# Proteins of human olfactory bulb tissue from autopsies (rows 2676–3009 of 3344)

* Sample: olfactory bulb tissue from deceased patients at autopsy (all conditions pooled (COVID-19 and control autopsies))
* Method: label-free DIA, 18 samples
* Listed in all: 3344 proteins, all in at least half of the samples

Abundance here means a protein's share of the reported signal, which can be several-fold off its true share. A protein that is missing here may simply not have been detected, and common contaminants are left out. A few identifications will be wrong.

DSP (Desmoplakin): 11 ppm, found in 14 of 18; POLR2E (DNA-directed RNA polymerases I, II, and III subunit RPABC1): 11 ppm; DDI2 (Protein DDI1 homolog 2): 11 ppm, found in 14 of 18; PAPSS1 (Bifunctional 3'-phosphoadenosine 5'-phosphosulfate synthase 1): 11 ppm, found in 15 of 18; S100A16 (Protein S100-A16): 11 ppm, found in 17 of 18; CC2D1A (Coiled-coil and C2 domain-containing protein 1A): 11 ppm, found in 15 of 18; CARM1 (Histone-arginine methyltransferase CARM1): 11 ppm, found in 17 of 18; TMED9 (Transmembrane emp24 domain-containing protein 9): 11 ppm, found in 10 of 18.
PHKA1 (Phosphorylase b kinase regulatory subunit alpha, skeletal muscle isoform): 11 ppm, found in 13 of 18; ADGRL1 (Adhesion G protein-coupled receptor L1): 11 ppm, found in 17 of 18; NHERF2 (Na(+)/H(+) exchange regulatory cofactor NHE-RF2): 11 ppm, found in 16 of 18; HMOX2 (Heme oxygenase 2): 11 ppm, found in 17 of 18; RCN2 (Reticulocalbin-2): 10 ppm, found in 15 of 18; OPHN1 (Oligophrenin-1): 10 ppm, found in 13 of 18; PKP2 (Plakophilin-2): 10 ppm, found in 14 of 18; EPB41 (Protein 4.1): 10 ppm, found in 11 of 18.
NIBAN1 (Protein Niban 1): 10 ppm; SAT2 (Thialysine N-epsilon-acetyltransferase): 10 ppm, found in 14 of 18; MAIP1 (m-AAA protease-interacting protein 1, mitochondrial): 10 ppm, found in 14 of 18; THSD7A (Thrombospondin type-1 domain-containing protein 7A): 10 ppm, found in 14 of 18; SH3PXD2B (SH3 and PX domain-containing protein 2B): 10 ppm, found in 17 of 18; NT5DC1 (5'-nucleotidase domain-containing protein 1): 10 ppm; PGAP1 (GPI inositol-deacylase): 10 ppm, found in 12 of 18; FOLH1 (Glutamate carboxypeptidase 2): 10 ppm, found in 15 of 18.
CPVL (Probable serine carboxypeptidase CPVL): 10 ppm, found in 17 of 18; PIPOX (Peroxisomal sarcosine oxidase): 10 ppm, found in 15 of 18; CASKIN1 (Caskin-1): 10 ppm, found in 17 of 18; RNMT (mRNA cap guanine-N(7) methyltransferase): 10 ppm, found in 15 of 18; GRM2 (Metabotropic glutamate receptor 2): 10 ppm, found in 12 of 18; HBS1L (HBS1-like protein): 10 ppm, found in 16 of 18; AGAP1 (Arf-GAP with GTPase, ANK repeat and PH domain-containing protein 1): 10 ppm, found in 16 of 18; PRKCD (Protein kinase C delta type): 10 ppm, found in 17 of 18.
RLBP1 (Retinaldehyde-binding protein 1): 10 ppm, found in 14 of 18; PTGR3 (Prostaglandin reductase 3): 10 ppm; MARK2 (Serine/threonine-protein kinase MARK2): 10 ppm; MOCS2 (Molybdopterin synthase catalytic subunit): 10 ppm, found in 16 of 18; HCK (Tyrosine-protein kinase HCK): 10 ppm, found in 13 of 18; STON2 (Stonin-2): 10 ppm, found in 15 of 18; SPTBN4 (Spectrin beta chain, non-erythrocytic 4): 10 ppm, found in 14 of 18; VPS50 (Syndetin): 10 ppm.
COPS7A (COP9 signalosome complex subunit 7a): 10 ppm, found in 14 of 18; COQ9 (Ubiquinone biosynthesis protein COQ9, mitochondrial): 10 ppm, found in 16 of 18; CARS2 (Probable cysteine--tRNA ligase, mitochondrial): 9.9 ppm, found in 13 of 18; MROH1 (Maestro heat-like repeat-containing protein family member 1): 9.9 ppm, found in 16 of 18; SLCO3A1 (Solute carrier organic anion transporter family member 3A1): 9.9 ppm, found in 15 of 18; VPS26C (Vacuolar protein sorting-associated protein 26C): 9.9 ppm, found in 15 of 18; NUDT14 (Uridine diphosphate glucose pyrophosphatase NUDT14): 9.9 ppm, found in 17 of 18; PRKRA (Interferon-inducible double-stranded RNA-dependent protein kinase activator A): 9.8 ppm, found in 15 of 18.
ALDH18A1 (Delta-1-pyrroline-5-carboxylate synthase): 9.8 ppm, found in 12 of 18; GABRB2 (Gamma-aminobutyric acid receptor subunit beta-2): 9.8 ppm, found in 10 of 18; EFR3B (Protein EFR3 homolog B): 9.8 ppm, found in 14 of 18; S100A8 (Protein S100-A8): 9.8 ppm, found in 15 of 18; LMF2 (Lipase maturation factor 2): 9.8 ppm, found in 10 of 18; WDFY3 (WD repeat and FYVE domain-containing protein 3): 9.8 ppm, found in 15 of 18; PPP2R5C (Serine/threonine-protein phosphatase 2A 56 kDa regulatory subunit gamma isoform): 9.7 ppm, found in 12 of 18; THBS1 (Thrombospondin-1): 9.7 ppm, found in 9 of 18.
GIMAP1 (GTPase IMAP family member 1): 9.7 ppm, found in 17 of 18; SLC2A13 (Proton myo-inositol cotransporter): 9.7 ppm, found in 15 of 18; GRIA1 (Glutamate receptor 1): 9.7 ppm, found in 15 of 18; AP1S1 (AP-1 complex subunit sigma-1A): 9.7 ppm, found in 14 of 18; KCNN3 (Small conductance calcium-activated potassium channel protein 3): 9.7 ppm, found in 11 of 18; GEMIN5 (Gem-associated protein 5): 9.7 ppm, found in 15 of 18; RYR2 (Ryanodine receptor 2): 9.6 ppm, found in 16 of 18; EIF3G (Eukaryotic translation initiation factor 3 subunit G): 9.6 ppm, found in 14 of 18.
EPHA4 (Ephrin type-A receptor 4): 9.6 ppm, found in 16 of 18; CAPRIN1 (Caprin-1): 9.6 ppm, found in 17 of 18; CDK5RAP3 (CDK5 regulatory subunit-associated protein 3): 9.6 ppm; PEX11B (Peroxisomal membrane protein 11B): 9.6 ppm; EFNB1 (Ephrin-B1): 9.5 ppm, found in 15 of 18; SERBP1 (SERPINE1 mRNA-binding protein 1): 9.5 ppm, found in 16 of 18; AGA (N(4)-(beta-N-acetylglucosaminyl)-L-asparaginase): 9.5 ppm, found in 15 of 18; JUP (Junction plakoglobin): 9.5 ppm, found in 15 of 18.
SH3GL3 (Endophilin-A3): 9.5 ppm, found in 9 of 18; GPC4 (Glypican-4): 9.5 ppm, found in 10 of 18; AGO3/AGO1 (Protein argonaute-3): 9.5 ppm, found in 15 of 18; USP12/USP46 (Ubiquitin carboxyl-terminal hydrolase 12): 9.5 ppm, found in 16 of 18; CLDND1 (Claudin domain-containing protein 1): 9.5 ppm, found in 9 of 18; IBA57 (Iron-sulfur cluster assembly factor IBA57, mitochondrial): 9.5 ppm, found in 13 of 18; MINK1 (Misshapen-like kinase 1): 9.5 ppm, found in 14 of 18; LIPE (Hormone-sensitive lipase): 9.5 ppm, found in 10 of 18.
LBR (Delta(14)-sterol reductase LBR): 9.4 ppm, found in 16 of 18; MAN2C1 (Alpha-mannosidase 2C1): 9.4 ppm, found in 9 of 18; CPM (Carboxypeptidase M): 9.4 ppm, found in 16 of 18; SMARCA2 (SWI/SNF-related matrix-associated actin-dependent regulator of chromatin subfamily A member 2): 9.4 ppm; RGS7 (Regulator of G-protein signaling 7): 9.3 ppm, found in 15 of 18; PI4K2A (Phosphatidylinositol 4-kinase type 2-alpha): 9.3 ppm, found in 9 of 18; ADGRL3 (Adhesion G protein-coupled receptor L3): 9.3 ppm, found in 16 of 18; STRN3 (Striatin-3): 9.3 ppm, found in 17 of 18.
ARRB2 (Beta-arrestin-2): 9.2 ppm, found in 11 of 18; PCDHGC3 (Protocadherin gamma-C3): 9.2 ppm, found in 11 of 18; DAGLA (Diacylglycerol lipase-alpha): 9.2 ppm, found in 12 of 18; ECPAS (Proteasome adapter and scaffold protein ECM29): 9.2 ppm, found in 17 of 18; WASL (Actin nucleation-promoting factor WASL): 9.1 ppm, found in 10 of 18; RNF213 (E3 ubiquitin-protein ligase RNF213): 9.1 ppm, found in 14 of 18; NOLC1 (Nucleolar and coiled-body phosphoprotein 1): 9.1 ppm; F2 (Prothrombin): 9.1 ppm, found in 14 of 18.
SYT12 (Synaptotagmin-12): 9.1 ppm, found in 17 of 18; COQ6 (Ubiquinone biosynthesis monooxygenase COQ6, mitochondrial): 9.1 ppm, found in 13 of 18; NISCH (Nischarin): 9.1 ppm, found in 12 of 18; CPNE4 (Copine-4): 9.1 ppm; STIM1 (Stromal interaction molecule 1): 9.1 ppm, found in 13 of 18; CNNM2 (Metal transporter CNNM2): 9.1 ppm, found in 17 of 18; SCG2 (Secretogranin-2): 9 ppm, found in 17 of 18; TSPAN15 (Tetraspanin-15): 9 ppm, found in 14 of 18.
TUBG1 (Tubulin gamma-1 chain): 9 ppm, found in 15 of 18; NNMT (Nicotinamide N-methyltransferase): 9 ppm, found in 10 of 18; ZFYVE21 (Zinc finger FYVE domain-containing protein 21): 9 ppm, found in 12 of 18; PPP1R12A (Protein phosphatase 1 regulatory subunit 12A): 9 ppm, found in 15 of 18; MPDU1 (Mannose-P-dolichol utilization defect 1 protein): 9 ppm, found in 16 of 18; CDK14 (Cyclin-dependent kinase 14): 8.9 ppm; CAMK4 (Calcium/calmodulin-dependent protein kinase type IV): 8.9 ppm, found in 15 of 18; FUBP1 (Far upstream element-binding protein 1): 8.9 ppm, found in 11 of 18.
FAF1 (FAS-associated factor 1): 8.9 ppm, found in 13 of 18; MGP (Matrix Gla protein): 8.8 ppm, found in 12 of 18; MTX2 (Metaxin-2): 8.8 ppm, found in 14 of 18; FAM171A1 (Protein FAM171A1): 8.8 ppm; PANK2 (Pantothenate kinase 2, mitochondrial): 8.8 ppm; ECI2 (Enoyl-CoA delta isomerase 2): 8.8 ppm, found in 17 of 18; MSI2 (RNA-binding protein Musashi homolog 2): 8.8 ppm, found in 12 of 18; SARDH (Sarcosine dehydrogenase, mitochondrial): 8.8 ppm, found in 16 of 18.
FRRS1L (DOMON domain-containing protein FRRS1L): 8.8 ppm, found in 9 of 18; C1S (Complement C1s subcomponent): 8.8 ppm, found in 13 of 18; HIKESHI (Protein Hikeshi): 8.8 ppm; CYP4X1 (Cytochrome P450 4X1): 8.7 ppm, found in 11 of 18; LMF1 (Lipase maturation factor 1): 8.7 ppm, found in 16 of 18; VASP (Vasodilator-stimulated phosphoprotein): 8.7 ppm, found in 13 of 18; SCFD1 (Sec1 family domain-containing protein 1): 8.7 ppm, found in 17 of 18; PPFIA3 (Liprin-alpha-3): 8.7 ppm, found in 15 of 18.
RAB29 (Ras-related protein Rab-7L1): 8.7 ppm, found in 12 of 18; CD99L2 (CD99 antigen-like protein 2): 8.7 ppm, found in 12 of 18; CSNK1D/CSNK1E (Casein kinase I isoform delta): 8.7 ppm, found in 13 of 18; HCLS1 (Hematopoietic lineage cell-specific protein): 8.7 ppm, found in 11 of 18; STX16 (Syntaxin-16): 8.7 ppm, found in 16 of 18; BBS2 (BBSome complex member BBS2): 8.6 ppm, found in 17 of 18; MAP3K5 (Mitogen-activated protein kinase kinase kinase 5): 8.6 ppm, found in 15 of 18; SYNGAP1 (Ras/Rap GTPase-activating protein SynGAP): 8.6 ppm, found in 11 of 18.
PIK3R1 (Phosphatidylinositol 3-kinase regulatory subunit alpha): 8.6 ppm, found in 15 of 18; PPFIA2 (Liprin-alpha-2): 8.6 ppm, found in 12 of 18; STARD7 (StAR-related lipid transfer protein 7, mitochondrial): 8.6 ppm, found in 9 of 18; SOD3 (Extracellular superoxide dismutase [Cu-Zn]): 8.6 ppm, found in 12 of 18; GBP2 (Guanylate-binding protein 2): 8.5 ppm, found in 14 of 18; EVL (Ena/VASP-like protein): 8.5 ppm; OGT (UDP-N-acetylglucosamine--peptide N-acetylglucosaminyltransferase 110 kDa subunit): 8.5 ppm, found in 13 of 18; HNRNPLL (Heterogeneous nuclear ribonucleoprotein L-like): 8.5 ppm.
SERPINH1 (Serpin H1): 8.5 ppm, found in 11 of 18; SUN1 (SUN domain-containing protein 1): 8.5 ppm; REEP1 (Receptor expression-enhancing protein 1): 8.5 ppm, found in 13 of 18; ASTN1 (Astrotactin-1): 8.5 ppm, found in 15 of 18; RAPGEF4 (Rap guanine nucleotide exchange factor 4): 8.5 ppm, found in 16 of 18; SMARCC2 (SWI/SNF complex subunit SMARCC2): 8.4 ppm; VCPIP1 (Deubiquitinating protein VCPIP1): 8.4 ppm, found in 14 of 18; MLYCD (Malonyl-CoA decarboxylase, mitochondrial): 8.4 ppm, found in 12 of 18.
RGMA (Repulsive guidance molecule A): 8.4 ppm, found in 17 of 18; ERLEC1 (Endoplasmic reticulum lectin 1): 8.4 ppm, found in 17 of 18; PLG (Plasminogen): 8.3 ppm, found in 14 of 18; CCDC47 (PAT complex subunit CCDC47): 8.3 ppm, found in 16 of 18; EIF2B3 (Translation initiation factor eIF2B subunit gamma): 8.3 ppm, found in 16 of 18; BAG5 (BAG family molecular chaperone regulator 5): 8.3 ppm; MACROD1 (ADP-ribose glycohydrolase MACROD1): 8.3 ppm, found in 11 of 18; MARK3 (MAP/microtubule affinity-regulating kinase 3): 8.2 ppm, found in 15 of 18.
GNG3 (Guanine nucleotide-binding protein G(I)/G(S)/G(O) subunit gamma-3): 8.2 ppm, found in 13 of 18; AIG1 (Androgen-induced gene 1 protein): 8.2 ppm, found in 13 of 18; TH (Tyrosine 3-monooxygenase): 8.2 ppm, found in 9 of 18; STX6 (Syntaxin-6): 8.1 ppm, found in 13 of 18; LGALSL (Galectin-related protein): 8.1 ppm, found in 13 of 18; ERBIN (Erbin): 8.1 ppm; ASAP1 (Arf-GAP with SH3 domain, ANK repeat and PH domain-containing protein 1): 8.1 ppm, found in 14 of 18; LUM (Lumican): 8.1 ppm, found in 9 of 18.
CNKSR2 (Connector enhancer of kinase suppressor of ras 2): 8.1 ppm, found in 16 of 18; ACSL4 (Long-chain-fatty-acid--CoA ligase 4): 8.1 ppm, found in 16 of 18; MEGF9 (Multiple epidermal growth factor-like domains protein 9): 8.1 ppm, found in 12 of 18; EMILIN2 (EMILIN-2): 8.1 ppm, found in 14 of 18; LIMCH1 (LIM and calponin homology domains-containing protein 1): 8.1 ppm, found in 14 of 18; KCNJ10 (ATP-sensitive inward rectifier potassium channel 10): 8.1 ppm; GBA1 (Lysosomal acid glucosylceramidase): 8 ppm, found in 9 of 18; NAA10 (N-alpha-acetyltransferase 10): 8 ppm, found in 12 of 18.
KIF13B (Kinesin-like protein KIF13B): 8 ppm, found in 16 of 18; HINT3 (Adenosine 5'-monophosphoramidase HINT3): 8 ppm, found in 11 of 18; PBLD (Phenazine biosynthesis-like domain-containing protein): 8 ppm, found in 14 of 18; COQ5 (2-methoxy-6-polyprenyl-1,4-benzoquinol methylase, mitochondrial): 8 ppm, found in 17 of 18; SEC23B (Protein transport protein Sec23B): 8 ppm, found in 12 of 18; SELENOW (Selenoprotein W): 8 ppm, found in 9 of 18; INSR (Insulin receptor): 8 ppm, found in 17 of 18; HDAC2 (Histone deacetylase 2): 8 ppm, found in 15 of 18.
MMAA (Methylmalonic aciduria type A protein, mitochondrial): 8 ppm, found in 15 of 18; TIAM1 (Rho guanine nucleotide exchange factor TIAM1): 8 ppm, found in 14 of 18; PALD1 (Paladin): 7.9 ppm; SCAMP2 (Secretory carrier-associated membrane protein 2): 7.9 ppm, found in 13 of 18; WDR54 (WD repeat-containing protein 54): 7.9 ppm, found in 17 of 18; TCEAL5 (Transcription elongation factor A protein-like 5): 7.9 ppm, found in 17 of 18; ERAP2 (Endoplasmic reticulum aminopeptidase 2): 7.9 ppm, found in 11 of 18; DPYS (Dihydropyrimidinase): 7.9 ppm, found in 13 of 18.
CPS1 (Carbamoyl-phosphate synthase [ammonia], mitochondrial): 7.9 ppm, found in 11 of 18; ACAP2 (Arf-GAP with coiled-coil, ANK repeat and PH domain-containing protein 2): 7.9 ppm, found in 14 of 18; TIMM29 (Mitochondrial import inner membrane translocase subunit Tim29): 7.9 ppm; VKORC1L1 (Vitamin K epoxide reductase complex subunit 1-like protein 1): 7.9 ppm, found in 16 of 18; USP24 (Ubiquitin carboxyl-terminal hydrolase 24): 7.9 ppm, found in 14 of 18; GLRX3 (Glutaredoxin-3): 7.8 ppm, found in 10 of 18; GALNT2 (Polypeptide N-acetylgalactosaminyltransferase 2): 7.8 ppm, found in 10 of 18; SMIM13 (Small integral membrane protein 13): 7.8 ppm, found in 17 of 18.
PDPK1 (3-phosphoinositide-dependent protein kinase 1): 7.8 ppm, found in 17 of 18; LACTB2 (Endoribonuclease LACTB2): 7.8 ppm, found in 11 of 18; TRIP6 (Thyroid receptor-interacting protein 6): 7.7 ppm, found in 10 of 18; PTPN1 (Tyrosine-protein phosphatase non-receptor type 1): 7.7 ppm, found in 12 of 18; ITGA3 (Integrin alpha-3): 7.7 ppm, found in 12 of 18; VPS53 (Vacuolar protein sorting-associated protein 53 homolog): 7.7 ppm, found in 13 of 18; CSRP2 (Cysteine and glycine-rich protein 2): 7.7 ppm, found in 13 of 18; IDE (Insulin-degrading enzyme): 7.7 ppm, found in 16 of 18.
SUPV3L1 (ATP-dependent RNA helicase SUPV3L1, mitochondrial): 7.7 ppm, found in 15 of 18; PPOX (Protoporphyrinogen oxidase): 7.6 ppm, found in 15 of 18; NEMF (Ribosome quality control complex subunit NEMF): 7.6 ppm, found in 14 of 18; SMYD3 (Histone-lysine N-methyltransferase SMYD3): 7.6 ppm, found in 14 of 18; KIF3B (Kinesin-like protein KIF3B): 7.6 ppm, found in 15 of 18; WDR18 (WD repeat-containing protein 18): 7.5 ppm, found in 14 of 18; AEBP1 (Adipocyte enhancer-binding protein 1): 7.5 ppm, found in 12 of 18; NMD3 (60S ribosomal export protein NMD3): 7.5 ppm, found in 14 of 18.
INPPL1 (Phosphatidylinositol 3,4,5-trisphosphate 5-phosphatase 2): 7.5 ppm, found in 16 of 18; DYNLT3 (Dynein light chain Tctex-type 3): 7.5 ppm, found in 14 of 18; PHLDB1 (Pleckstrin homology-like domain family B member 1): 7.5 ppm; TMEM231 (Transmembrane protein 231): 7.4 ppm, found in 12 of 18; NRXN2 (Neurexin-2): 7.4 ppm, found in 11 of 18; KANK2 (KN motif and ankyrin repeat domain-containing protein 2): 7.4 ppm, found in 13 of 18; SYTL4 (Synaptotagmin-like protein 4): 7.4 ppm, found in 14 of 18; SRRM1 (Serine/arginine repetitive matrix protein 1): 7.4 ppm, found in 11 of 18.
BPNT2 (Golgi-resident adenosine 3',5'-bisphosphate 3'-phosphatase): 7.4 ppm, found in 16 of 18; TPR (Nucleoprotein TPR): 7.4 ppm, found in 11 of 18; TMUB1 (Transmembrane and ubiquitin-like domain-containing protein 1): 7.4 ppm, found in 16 of 18; HOMER2 (Homer protein homolog 2): 7.3 ppm, found in 13 of 18; TNXB (Tenascin-X): 7.3 ppm, found in 11 of 18; FAM98A (Protein FAM98A): 7.3 ppm, found in 17 of 18; WWOX (WW domain-containing oxidoreductase): 7.3 ppm, found in 16 of 18; SHOC2 (Leucine-rich repeat protein SHOC-2): 7.3 ppm, found in 14 of 18.
EGLN1 (Egl nine homolog 1): 7.3 ppm, found in 13 of 18; PTPRN (Receptor-type tyrosine-protein phosphatase-like N): 7.3 ppm, found in 15 of 18; UGDH (UDP-glucose 6-dehydrogenase): 7.2 ppm, found in 10 of 18; APIP (Methylthioribulose-1-phosphate dehydratase): 7.2 ppm, found in 15 of 18; TACC1 (Transforming acidic coiled-coil-containing protein 1): 7.2 ppm, found in 10 of 18; PITPNM3 (Membrane-associated phosphatidylinositol transfer protein 3): 7.2 ppm, found in 10 of 18; PPP2R5B (Serine/threonine-protein phosphatase 2A 56 kDa regulatory subunit beta isoform): 7.2 ppm, found in 13 of 18; ARHGEF12 (Rho guanine nucleotide exchange factor 12): 7.2 ppm, found in 13 of 18.
DIP2A/DIP2C (Disco-interacting protein 2 homolog A): 7.1 ppm, found in 15 of 18; NUP210 (Nuclear pore membrane glycoprotein 210): 7.1 ppm, found in 15 of 18; EHBP1 (EH domain-binding protein 1): 7.1 ppm, found in 14 of 18; CCDC22 (Coiled-coil domain-containing protein 22): 7.1 ppm, found in 10 of 18; FBXO7 (F-box only protein 7): 7.1 ppm; BRSK1 (Serine/threonine-protein kinase BRSK1): 7.1 ppm, found in 14 of 18; EPS15 (Epidermal growth factor receptor substrate 15): 7.1 ppm, found in 14 of 18; ALDOB (Fructose-bisphosphate aldolase B): 7.1 ppm, found in 9 of 18.
SLC25A10 (Mitochondrial dicarboxylate carrier): 7.1 ppm, found in 16 of 18; SLC16A3 (Monocarboxylate transporter 4): 7.1 ppm, found in 16 of 18; HARS2 (Histidine--tRNA ligase, mitochondrial): 7 ppm, found in 14 of 18; CCDC25 (Coiled-coil domain-containing protein 25): 7 ppm, found in 12 of 18; PPP6R3 (Serine/threonine-protein phosphatase 6 regulatory subunit 3): 7 ppm, found in 17 of 18; ACSF3 (Malonate--CoA ligase ACSF3, mitochondrial): 7 ppm, found in 16 of 18; MTMR2 (Phosphatidylinositol-3,5-bisphosphate 3-phosphatase MTMR2): 7 ppm, found in 15 of 18; CCS (Copper chaperone for superoxide dismutase): 7 ppm, found in 13 of 18.
LUC7L3 (Luc7-like protein 3): 7 ppm; GOLIM4 (Golgi integral membrane protein 4): 7 ppm; ADSL (Adenylosuccinate lyase): 7 ppm, found in 9 of 18; CAMSAP2 (Calmodulin-regulated spectrin-associated protein 2): 6.9 ppm; NCOA7 (Nuclear receptor coactivator 7): 6.9 ppm, found in 17 of 18; PPP4C (Serine/threonine-protein phosphatase 4 catalytic subunit): 6.9 ppm, found in 9 of 18; COQ7 (NADPH-dependent 3-demethoxyubiquinone 3-hydroxylase, mitochondrial): 6.9 ppm, found in 17 of 18; PTCD3 (Small ribosomal subunit protein mS39): 6.8 ppm.
AMZ2 (Archaemetzincin-2): 6.8 ppm, found in 12 of 18; DNAJB1 (DnaJ homolog subfamily B member 1): 6.8 ppm, found in 10 of 18; GAS7 (Growth arrest-specific protein 7): 6.8 ppm, found in 12 of 18; RSU1 (Ras suppressor protein 1): 6.8 ppm, found in 16 of 18; PTK2B (Protein-tyrosine kinase 2-beta): 6.8 ppm, found in 12 of 18; KPNA4 (Importin subunit alpha-3): 6.8 ppm; SLC6A7 (Sodium-dependent proline transporter): 6.8 ppm, found in 14 of 18; FAIM2 (Protein lifeguard 2): 6.8 ppm.
FAM98B (Protein FAM98B): 6.7 ppm, found in 14 of 18; ROCK1 (Rho-associated protein kinase 1): 6.7 ppm, found in 14 of 18; DDX42 (ATP-dependent RNA helicase DDX42): 6.7 ppm, found in 12 of 18; SCFD2 (Sec1 family domain-containing protein 2): 6.7 ppm, found in 14 of 18; SELENOH (Selenoprotein H): 6.7 ppm, found in 16 of 18; CYP51A1 (Lanosterol 14-alpha demethylase): 6.7 ppm, found in 17 of 18; NIPSNAP3B (Protein NipSnap homolog 3B): 6.7 ppm, found in 9 of 18; SF3A3 (Splicing factor 3A subunit 3): 6.6 ppm, found in 17 of 18.
SLC33A1 (Acetyl-coenzyme A transporter 1): 6.6 ppm, found in 15 of 18; ERC2 (ERC protein 2): 6.6 ppm, found in 12 of 18; DAZAP1 (DAZ-associated protein 1): 6.5 ppm, found in 17 of 18; HNRNPAB (Heterogeneous nuclear ribonucleoprotein A/B): 6.5 ppm; ADIRF (Adipogenesis regulatory factor): 6.5 ppm, found in 12 of 18; ACTL6A (Actin-like protein 6A): 6.5 ppm, found in 11 of 18; MAST1 (Microtubule-associated serine/threonine-protein kinase 1): 6.5 ppm; ARIH1 (E3 ubiquitin-protein ligase ARIH1): 6.4 ppm, found in 17 of 18.
USP11 (Ubiquitin carboxyl-terminal hydrolase 11): 6.4 ppm, found in 9 of 18; SGCD (Delta-sarcoglycan): 6.4 ppm, found in 9 of 18; PPIG (Peptidyl-prolyl cis-trans isomerase G): 6.4 ppm, found in 15 of 18; COX15 (Heme A synthase COX15): 6.4 ppm, found in 15 of 18; PPP1R12C (Protein phosphatase 1 regulatory subunit 12C): 6.4 ppm, found in 14 of 18; GAB1 (GRB2-associated-binding protein 1): 6.4 ppm, found in 16 of 18; SH3KBP1 (SH3 domain-containing kinase-binding protein 1): 6.4 ppm; PTBP1 (Polypyrimidine tract-binding protein 1): 6.4 ppm, found in 13 of 18.
SETD3 (Actin-histidine N-methyltransferase): 6.4 ppm, found in 14 of 18; LXN (Latexin): 6.4 ppm, found in 11 of 18; HYCC2 (Hyccin 2): 6.3 ppm, found in 14 of 18; DHX30 (ATP-dependent RNA helicase DHX30): 6.3 ppm, found in 10 of 18; KPNA3 (Importin subunit alpha-4): 6.3 ppm, found in 16 of 18; NRGN (Neurogranin): 6.2 ppm, found in 10 of 18; CTBP2 (C-terminal-binding protein 2): 6.2 ppm, found in 15 of 18; ARMC8 (Armadillo repeat-containing protein 8): 6.2 ppm, found in 14 of 18.
PARP9 (Protein mono-ADP-ribosyltransferase PARP9): 6.2 ppm, found in 10 of 18; RASA3 (Ras GTPase-activating protein 3): 6.2 ppm, found in 15 of 18; RMND1 (Required for meiotic nuclear division protein 1 homolog): 6.2 ppm, found in 16 of 18; B4GAT1 (Beta-1,4-glucuronyltransferase 1): 6.2 ppm, found in 16 of 18; MLF1 (Myeloid leukemia factor 1): 6.2 ppm, found in 13 of 18; PPIL3 (Peptidyl-prolyl cis-trans isomerase-like 3): 6.2 ppm, found in 16 of 18; LRSAM1 (E3 ubiquitin-protein ligase LRSAM1): 6.2 ppm, found in 16 of 18; FKBP15 (FK506-binding protein 15): 6.2 ppm.
SMAP2 (Stromal membrane-associated protein 2): 6.2 ppm, found in 14 of 18; TRNT1 (CCA tRNA nucleotidyltransferase 1, mitochondrial): 6.1 ppm, found in 11 of 18; SLC27A4 (Long-chain fatty acid transport protein 4): 6.1 ppm, found in 11 of 18; PCDH10 (Protocadherin-10): 6.1 ppm, found in 12 of 18; EIF3M (Eukaryotic translation initiation factor 3 subunit M): 6.1 ppm, found in 11 of 18; GOLM1 (Golgi membrane protein 1): 6.1 ppm, found in 15 of 18; CCZ1B/CCZ1 (Vacuolar fusion protein CCZ1 homolog B): 6 ppm, found in 12 of 18; PPM1G (Protein phosphatase 1G): 6 ppm, found in 14 of 18.
UNC13A (Protein unc-13 homolog A): 6 ppm, found in 12 of 18; SRP19 (Signal recognition particle 19 kDa protein): 5.9 ppm; CELF2 (CUGBP Elav-like family member 2): 5.9 ppm, found in 11 of 18; ZDHHC20 (Palmitoyltransferase ZDHHC20): 5.9 ppm, found in 10 of 18; WASF2 (Actin-binding protein WASF2): 5.9 ppm, found in 10 of 18; SRRM2 (Serine/arginine repetitive matrix protein 2): 5.9 ppm, found in 11 of 18; PLD2 (Phospholipase D2): 5.9 ppm, found in 14 of 18; C1R (Complement C1r subcomponent): 5.9 ppm, found in 11 of 18.
FGD4 (FYVE, RhoGEF and PH domain-containing protein 4): 5.8 ppm, found in 13 of 18; GIPC1 (PDZ domain-containing protein GIPC1): 5.8 ppm, found in 17 of 18; ARFGEF2 (Brefeldin A-inhibited guanine nucleotide-exchange protein 2): 5.8 ppm, found in 16 of 18; FCSK (L-fucose kinase): 5.7 ppm; TXNDC5 (Thioredoxin domain-containing protein 5): 5.7 ppm, found in 9 of 18; PKP4 (Plakophilin-4): 5.7 ppm, found in 11 of 18.